## Cricetulus griseus Ubiquitin carboxyl-terminal hydrolase (I79_000267)

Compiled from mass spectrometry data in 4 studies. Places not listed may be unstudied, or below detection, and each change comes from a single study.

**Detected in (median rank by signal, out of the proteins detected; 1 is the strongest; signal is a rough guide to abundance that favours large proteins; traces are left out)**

CHO-K1GS cells [#590 of 4700 (1 study)]
CHO-K1 cells [#900 of 4400 (3 studies, 830 to 910)]

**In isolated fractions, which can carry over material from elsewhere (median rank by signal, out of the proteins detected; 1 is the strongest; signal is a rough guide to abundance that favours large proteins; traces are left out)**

CHO cells, subcellular fractions pooled [#850 of 4600 (1 study)]